EDEM3 alpha-1,2-Mannosidase in Chlorocebus sabaeus [A0A0D9RK77]

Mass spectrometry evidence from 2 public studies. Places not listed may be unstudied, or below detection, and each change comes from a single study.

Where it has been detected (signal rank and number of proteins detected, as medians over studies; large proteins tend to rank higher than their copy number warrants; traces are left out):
  Vero E6 cells  rank 2500 of 4000 (1 study)
  Vero E6 cells (Chlorocebus sabaeus with Severe acute respiratory syndrome coronavirus 2)  rank 2700 of 4300 (1 study)
  COS-7 cells  rank 5300 of 7900 (1 study)